**110677919 (60S ribosomal protein L27a), Aedes aegypti**

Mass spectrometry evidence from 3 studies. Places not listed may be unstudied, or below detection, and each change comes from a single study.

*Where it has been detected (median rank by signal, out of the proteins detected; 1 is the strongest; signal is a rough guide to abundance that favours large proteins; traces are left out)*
  Aag-2 cells	no. 260 of 1400 (1 study)
  larva	no. 260 of 860 (1 study)
  testis (Aedes aegypti with Wolbachia pipientis)	no. 610 of 2400 (1 study)
  embryo (Aedes aegypti with Wolbachia pipientis)	no. 450 of 1000 (1 study)
  Aag-2 cells (Aedes aegypti with Chikungunya virus)	no. 560 of 1300 (1 study)